**Sus scrofa adiponectin precursor (NP_999535.1)**

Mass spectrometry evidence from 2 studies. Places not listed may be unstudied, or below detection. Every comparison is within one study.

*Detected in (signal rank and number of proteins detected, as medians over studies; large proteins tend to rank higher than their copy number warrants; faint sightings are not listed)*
  heart; #450 of 1300 (2 studies, 350 to 560)
  skeletal muscle; #640 of 2100 (1 study)
  biceps femoris muscle; #540 of 910 (1 study)
  triceps brachii muscle; #550 of 950 (1 study)
  skeletal muscle (thigh); #870 of 1700 (1 study)
  skeletal muscle (upper arm); #1000 of 1600 (1 study)